# Cer 18:1;O3/23:1

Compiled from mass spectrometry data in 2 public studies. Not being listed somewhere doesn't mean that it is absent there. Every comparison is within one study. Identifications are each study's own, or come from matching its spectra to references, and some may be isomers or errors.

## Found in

- fruit (Fragaria x ananassa)	1 study
- bone marrow-derived macrophages (Mus musculus)	1 study
- fruit (Solanum lycopersicum)	1 study

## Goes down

- bone marrow-derived macrophages from mice | LPS plus IFNγ vs untreated | 2.4-fold (n=4)